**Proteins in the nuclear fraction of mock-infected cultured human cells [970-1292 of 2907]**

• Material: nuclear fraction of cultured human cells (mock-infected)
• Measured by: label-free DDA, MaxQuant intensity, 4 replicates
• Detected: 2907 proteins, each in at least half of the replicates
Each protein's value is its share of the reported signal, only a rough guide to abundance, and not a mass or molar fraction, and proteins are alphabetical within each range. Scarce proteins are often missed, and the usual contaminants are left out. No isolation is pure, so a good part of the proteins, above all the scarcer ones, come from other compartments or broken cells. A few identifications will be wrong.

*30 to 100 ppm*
• AAGAB Alpha- and gamma-adaptin-binding protein p34
• ABCD3 ATP-binding cassette sub-family D member 3
• ABCE1 ATP-binding cassette sub-family E member 1
• ABT1 Activator of basal transcription 1
• ACTN1 Alpha-actinin-1
• ACTR1A Alpha-centractin
• AKAP8L A-kinase anchor protein 8-like
• ALDOC Fructose-bisphosphate aldolase C
• ANP32B Acidic leucine-rich nuclear phosphoprotein 32 family member B
• AP1B1 AP-1 complex subunit beta-1
• AP2A1 AP-2 complex subunit alpha-1
• AP2B1 AP-2 complex subunit beta
• ARF1/ARF3 ADP-ribosylation factor 1
• ARHGEF2 Rho guanine nucleotide exchange factor 2
• ARPC2 Actin-related protein 2/3 complex subunit 2
• ARPC3 Actin-related protein 2/3 complex subunit 3
• ASH2L Set1/Ash2 histone methyltransferase complex subunit ASH2
• ATF7 Cyclic AMP-dependent transcription factor ATF-7
• ATP2A2 Sarcoplasmic/endoplasmic reticulum calcium ATPase 2
• ATP6V0A1 V-type proton ATPase 116 kDa subunit a 1
• ATP6V1B2 V-type proton ATPase subunit B, brain isoform
• AURKB Aurora kinase B
• BACC1 BPTF-associated chromatin complex component 1
• BAG2 BAG family molecular chaperone regulator 2
• BRD1 Bromodomain-containing protein 1
• BRPF1 Peregrin
• BTF3L4 Transcription factor BTF3 homolog 4
• C5orf24 UPF0461 protein C5orf24
• CAMK2D Calcium/calmodulin-dependent protein kinase type II subunit delta
• CAND1 Cullin-associated NEDD8-dissociated protein 1
• CAPZA2 F-actin-capping protein subunit alpha-2
• CASK Peripheral plasma membrane protein CASK
• CASP7 Caspase-7
• CBR1 Carbonyl reductase [NADPH] 1
• CBX8 Chromobox protein homolog 8
• CCDC124 Coiled-coil domain-containing protein 124
• CCDC137 Coiled-coil domain-containing protein 137
• CCDC47 PAT complex subunit CCDC47
• CCNK Cyclin-K
• CDC27 Cell division cycle protein 27 homolog
• CDCA8 Borealin
• CDK12 Cyclin-dependent kinase 12
• CELF1 CUGBP Elav-like family member 1
• CEP41 Centrosomal protein of 41 kDa
• CFAP20 Cilia- and flagella-associated protein 20
• CFL2 Cofilin-2
• CHLSN Protein cholesin
• CIZ1 Cip1-interacting zinc finger protein
• CKAP5 Cytoskeleton-associated protein 5
• CLINT1 Clathrin interactor 1
• COPS2 COP9 signalosome complex subunit 2
• COPS4 COP9 signalosome complex subunit 4
• COPS5 COP9 signalosome complex subunit 5
• COPS6 COP9 signalosome complex subunit 6
• CORO1B Coronin-1B
• COX15 Heme A synthase COX15
• COX6C Cytochrome c oxidase subunit 6C
• CPNE1 Copine-1
• CPNE8 Copine-8
• CS Citrate synthase, mitochondrial
• CTDSPL2 CTD small phosphatase-like protein 2
• CUSTOS Protein CUSTOS
• CUX1 Homeobox protein cut-like 1
• DARS2 Aspartate--tRNA ligase, mitochondrial
• DCAF7 DDB1- and CUL4-associated factor 7
• DDX20 Probable ATP-dependent RNA helicase DDX20
• DDX49 Probable ATP-dependent RNA helicase DDX49
• DHX33 ATP-dependent RNA helicase DHX33
• DHX36 ATP-dependent DNA/RNA helicase DHX36
• DLG1 Disks large homolog 1
• DLST Dihydrolipoyllysine-residue succinyltransferase component of 2-oxoglutarate dehydrogenase complex, mitochondrial
• DMAP1 DNA methyltransferase 1-associated protein 1
• DNAJA1 DnaJ homolog subfamily A member 1
• DNAJA3 DnaJ homolog subfamily A member 3, mitochondrial
• DNAJC2 DnaJ homolog subfamily C member 2
• DNAJC7 DnaJ homolog subfamily C member 7
• DNAJC8 DnaJ homolog subfamily C member 8
• DPYSL3 Dihydropyrimidinase-related protein 3
• ECHS1 Enoyl-CoA hydratase, mitochondrial
• EED Polycomb protein EED
• EHMT1 Histone-lysine N-methyltransferase EHMT1
• EIF1AX/EIF1AY Eukaryotic translation initiation factor 1A, X-chromosomal
• EIF2AK2 Interferon-induced, double-stranded RNA-activated protein kinase
• EIF3H Eukaryotic translation initiation factor 3 subunit H
• EIF3K Eukaryotic translation initiation factor 3 subunit K
• EIF4E Eukaryotic translation initiation factor 4E
• EIF4H Eukaryotic translation initiation factor 4H
• ELOA Elongin-A
• ELOB Elongin-B
• ELOC Elongin-C
• ENY2 Transcription and mRNA export factor ENY2
• EXOSC8 Exosome complex component RRP43
• EXOSC9 Exosome complex component RRP45
• EZR Ezrin
• FAM120A Constitutive coactivator of PPAR-gamma-like protein 1
• FAM98B Protein FAM98B
• FANCD2 Fanconi anemia group D2 protein
• FARP1 FERM, ARHGEF and pleckstrin domain-containing protein 1
• FARSA Phenylalanine--tRNA ligase alpha subunit
• FDFT1 Squalene synthase
• FXR1 RNA-binding protein FXR1
• GANAB Neutral alpha-glucosidase AB
• GEMIN5 Gem-associated protein 5
• GLE1 mRNA export factor GLE1
• GLO1 Lactoylglutathione lyase
• GLUD1/GLUD2 Glutamate dehydrogenase 1, mitochondrial
• GMPS GMP synthase [glutamine-hydrolyzing]
• GNA11 Guanine nucleotide-binding protein subunit alpha-11
• GNAI1 Guanine nucleotide-binding protein G(i) subunit alpha-1
• GNG12 Guanine nucleotide-binding protein G(I)/G(S)/G(O) subunit gamma-12
• GOLGB1 Golgin subfamily B member 1
• GPC4 Glypican-4
• GRB2 Growth factor receptor-bound protein 2
• GTF3C2 General transcription factor 3C polypeptide 2
• GTF3C3 General transcription factor 3C polypeptide 3
• GTF3C5 General transcription factor 3C polypeptide 5
• HBS1L HBS1-like protein
• HMG20A High mobility group protein 20A
• HNRNPLL Heterogeneous nuclear ribonucleoprotein L-like
• HPRT1 Hypoxanthine-guanine phosphoribosyltransferase
• HSD17B10 3-hydroxyacyl-CoA dehydrogenase type-2
• HSD17B4 Peroxisomal multifunctional enzyme type 2
• HSPH1 Heat shock protein 105 kDa
• HTATSF1 17S U2 SnRNP complex component HTATSF1
• IGF2BP2 Insulin-like growth factor 2 mRNA-binding protein 2
• IMP4 U3 small nucleolar ribonucleoprotein protein IMP4
• IPO7 Importin-7
• ITPR3 Inositol 1,4,5-trisphosphate-gated calcium channel ITPR3
• KDM2A Lysine-specific demethylase 2A
• KIF20A Kinesin-like protein KIF20A
• KIF4A Chromosome-associated kinesin KIF4A
• KIF5B Kinesin-1 heavy chain
• KIFBP KIF-binding protein
• KIN DNA/RNA-binding protein KIN17
• KMT2A Histone-lysine N-methyltransferase 2A
• KNOP1 Lysine-rich nucleolar protein 1
• KPNA6/KPNA5 Importin subunit alpha-7
• LAMTOR1 Ragulator complex protein LAMTOR1
• LARP7 La-related protein 7
• LEO1 RNA polymerase-associated protein LEO1
• LIN28B Protein lin-28 homolog B
• LIN7C Protein lin-7 homolog C
• LLPH Protein LLP homolog
• LMAN1 Protein ERGIC-53
• LONP1 Lon protease homolog, mitochondrial
• LRRC47 Leucine-rich repeat-containing protein 47
• LSM6 U6 snRNA-associated Sm-like protein LSm6
• LUC7L Putative RNA-binding protein Luc7-like 1
• LYN Tyrosine-protein kinase Lyn
• MAP4 Microtubule-associated protein 4
• MARCKS Myristoylated alanine-rich C-kinase substrate
• MAZ Myc-associated zinc finger protein
• MCM3AP Germinal-center associated nuclear protein
• MED20 Mediator of RNA polymerase II transcription subunit 20
• MIF Macrophage migration inhibitory factor
• MMTAG2 Multiple myeloma tumor-associated protein 2
• MPG DNA-3-methyladenine glycosylase
• MPHOSPH6 M-phase phosphoprotein 6
• MRPL12 Large ribosomal subunit protein bL12m
• MTF2 Metal-response element-binding transcription factor 2
• MTPAP Poly(A) RNA polymerase, mitochondrial
• MYO1C Unconventional myosin-Ic
• MYO6 Unconventional myosin-VI
• NAA10 N-alpha-acetyltransferase 10
• NAA15 N-alpha-acetyltransferase 15, NatA auxiliary subunit
• NARS1 Asparagine--tRNA ligase, cytoplasmic
• NASP Nuclear autoantigenic sperm protein
• NCBP3 Nuclear cap-binding protein subunit 3
• NDUFA8 NADH dehydrogenase [ubiquinone] 1 alpha subcomplex subunit 8
• NDUFA9 NADH dehydrogenase [ubiquinone] 1 alpha subcomplex subunit 9, mitochondrial
• NDUFB10 NADH dehydrogenase [ubiquinone] 1 beta subcomplex subunit 10
• NDUFS2 NADH dehydrogenase [ubiquinone] iron-sulfur protein 2, mitochondrial
• NDUFS3 NADH dehydrogenase [ubiquinone] iron-sulfur protein 3, mitochondrial
• NEFL Neurofilament light polypeptide
• NKAP NF-kappa-B-activating protein
• NOL8 Nucleolar protein 8
• NSD3 Histone-lysine N-methyltransferase NSD3
• NUCKS1 Nuclear ubiquitous casein and cyclin-dependent kinase substrate 1
• NUDC Nuclear migration protein nudC
• NUFIP2 FMR1-interacting protein NUFIP2
• NUP188 Nucleoporin NUP188
• NUP42 Nucleoporin NUP42
• NUP58 Nucleoporin p58/p45
• OSBPL8 Oxysterol-binding protein-related protein 8
• P3H1 Prolyl 3-hydroxylase 1
• PAF1 RNA polymerase II-associated factor 1 homolog
• PAICS Bifunctional phosphoribosylaminoimidazole carboxylase/phosphoribosylaminoimidazole succinocarboxamide synthetase
• PALS2 Protein PALS2
• PARK7 Parkinson disease protein 7
• PARN Poly(A)-specific ribonuclease PARN
• PAXBP1 PAX3- and PAX7-binding protein 1
• PCMT1 Protein-L-isoaspartate(D-aspartate) O-methyltransferase
• PDAP1 28 kDa heat- and acid-stable phosphoprotein
• PDCD5 Programmed cell death protein 5
• PDCD6IP Programmed cell death 6-interacting protein
• PDHB Pyruvate dehydrogenase E1 component subunit beta, mitochondrial
• PDIA6 Protein disulfide-isomerase A6
• PFDN4 Prefoldin subunit 4
• PFKP ATP-dependent 6-phosphofructokinase, platelet type
• PGD 6-phosphogluconate dehydrogenase, decarboxylating
• PHC2 Polyhomeotic-like protein 2
• PHF14 PHD finger protein 14
• PIN1 Peptidyl-prolyl cis-trans isomerase NIMA-interacting 1
• PLS3 Plastin-3
• POLR1E DNA-directed RNA polymerase I subunit RPA49
• POLR1F DNA-directed RNA polymerase I subunit RPA43
• POLR2C DNA-directed RNA polymerase II subunit RPB3
• POLR2G DNA-directed RNA polymerase II subunit RPB7
• PPA1 Inorganic pyrophosphatase
• PPIE Peptidyl-prolyl cis-trans isomerase E
• PPIF Peptidyl-prolyl cis-trans isomerase F, mitochondrial
• PPIL2 RING-type E3 ubiquitin-protein ligase PPIL2
• PPP1R12A Protein phosphatase 1 regulatory subunit 12A
• PPP1R9B Neurabin-2
• PPP2CA/PPP2CB Serine/threonine-protein phosphatase 2A catalytic subunit alpha isoform
• PPWD1 Peptidylprolyl isomerase domain and WD repeat-containing protein 1
• PRCC Proline-rich protein PRCC
• PRDX3 Thioredoxin-dependent peroxide reductase, mitochondrial
• PRKAR2A cAMP-dependent protein kinase type II-alpha regulatory subunit
• PROCR Endothelial protein C receptor
• PRPF38B Pre-mRNA-splicing factor 38B
• PSMA1 Proteasome subunit alpha type-1
• PSMA5 Proteasome subunit alpha type-5
• PSMA7 Proteasome subunit alpha type-7
• PSMC2 26S proteasome regulatory subunit 7
• PSMD13 26S proteasome non-ATPase regulatory subunit 13
• PSMD2 26S proteasome non-ATPase regulatory subunit 2
• PTBP2 Polypyrimidine tract-binding protein 2
• PTBP3 Polypyrimidine tract-binding protein 3
• PUM1 Pumilio homolog 1
• RAB1B/RAB1C Ras-related protein Rab-1B
• RAB6A Ras-related protein Rab-6A
• RAC1/RAC2 Ras-related C3 botulinum toxin substrate 1
• RAP1B/RAP1A/RAP1BL Ras-related protein Rap-1b
• RBBP5 Retinoblastoma-binding protein 5
• RBFOX2 RNA binding protein fox-1 homolog 2
• RBM6 RNA-binding protein 6
• RBMXL1 RNA binding motif protein, X-linked-like-1
• RBPJ Recombining binding protein suppressor of hairless
• RFC3 Replication factor C subunit 3
• RFX1 MHC class II regulatory factor RFX1
• RING1 E3 ubiquitin-protein ligase RING1
• RNF40 E3 ubiquitin-protein ligase BRE1B
• RPA2 Replication protein A 32 kDa subunit
• RPL39P5/RPL39 Putative ribosomal protein eL39-like 5
• RPLP1 Large ribosomal subunit protein P1
• RPS19BP1 Active regulator of SIRT1
• RPS29 Small ribosomal subunit protein uS14
• RRBP1 Ribosome-binding protein 1
• RRP36 Ribosomal RNA processing protein 36 homolog
• RRP8 Ribosomal RNA-processing protein 8
• RSRC2 Arginine/serine-rich coiled-coil protein 2
• RTTN Rotatin
• SAMM50 Sorting and assembly machinery component 50 homolog
• SCAF1 Splicing factor, arginine/serine-rich 19
• SCAF8 SR-related and CTD-associated factor 8
• SDAD1 Protein SDA1 homolog
• SENP3 Sentrin-specific protease 3
• SERPINH1 Serpin H1
• SFXN1 Sideroflexin-1
• SKIC8 Superkiller complex protein 8
• SLC25A1 Tricarboxylate transport protein, mitochondrial
• SLC25A11 Mitochondrial 2-oxoglutarate/malate carrier protein
• SLX9 Ribosome biogenesis protein SLX9 homolog
• SMARCD1 SWI/SNF-related matrix-associated actin-dependent regulator of chromatin subfamily D member 1
• SMC2 Structural maintenance of chromosomes protein 2
• SMC5 Structural maintenance of chromosomes protein 5
• SMC6 Structural maintenance of chromosomes protein 6
• SMN1 Survival motor neuron protein
• SMPD4 Sphingomyelin phosphodiesterase 4
• SNRNP27 U4/U6.U5 small nuclear ribonucleoprotein 27 kDa protein
• SRI Sorcin
• SRSF4 Serine/arginine-rich splicing factor 4
• SURF6 Surfeit locus protein 6
• SVIL Supervillin
• TARS1 Threonine--tRNA ligase 1, cytoplasmic
• TASOR Protein TASOR
• TBCA Tubulin-specific chaperone A
• TCEA1 Transcription elongation factor A protein 1
• TERF2 Telomeric repeat-binding factor 2
• TFCP2 Alpha-globin transcription factor CP2
• THOC3 THO complex subunit 3
• THOC7 THO complex subunit 7
• TIMM13 Mitochondrial import inner membrane translocase subunit Tim13
• TIMM50 Mitochondrial import inner membrane translocase subunit TIM50
• TJP2 Tight junction protein 2
• TLN1 Talin-1
• TMEM201 Transmembrane protein 201
• TMOD3 Tropomodulin-3
• TOE1 Target of EGR1 protein 1
• TOMM20 Mitochondrial import receptor subunit TOM20 homolog
• TOR1AIP1 Torsin-1A-interacting protein 1
• TRAP1 Heat shock protein 75 kDa, mitochondrial
• TRMT1L tRNA (guanine(27)-N(2))-dimethyltransferase
• TXN Thioredoxin
• UAP1 UDP-N-acetylhexosamine pyrophosphorylase
• UBA2 SUMO-activating enzyme subunit 2
• UBE2N/UBE2NL Ubiquitin-conjugating enzyme E2 N
• UBE2V2 Ubiquitin-conjugating enzyme E2 variant 2
• URB2 Unhealthy ribosome biogenesis protein 2 homolog
• USF2 Upstream stimulatory factor 2
• USP10 Ubiquitin carboxyl-terminal hydrolase 10
• USP36 Ubiquitin carboxyl-terminal hydrolase 36
• UTP25 U3 small nucleolar RNA-associated protein 25 homolog
• UTP3 Something about silencing protein 10
• VARS1 Valine--tRNA ligase
• VCL Vinculin
• WDR82 WD repeat-containing protein 82
• YME1L1 ATP-dependent zinc metalloprotease YME1L1
• YTHDF2 YTH domain-containing family protein 2
• YWHAG 14-3-3 protein gamma
• YWHAH 14-3-3 protein eta
• YWHAQ 14-3-3 protein theta
• YY1 Transcriptional repressor protein YY1
• ZC3H4 Zinc finger CCCH domain-containing protein 4
• ZC3HAV1 Zinc finger CCCH-type antiviral protein 1
• ZCCHC8 Zinc finger CCHC domain-containing protein 8
• ZMYM3 Zinc finger MYM-type protein 3
• ZMYND8 MYND-type zinc finger-containing chromatin reader ZMYND8
• ZNF346 Zinc finger protein 346
• ZNF512B Zinc finger protein 512B
• ZNF593 Zinc finger protein 593
• ZRANB2 Zinc finger Ran-binding domain-containing protein 2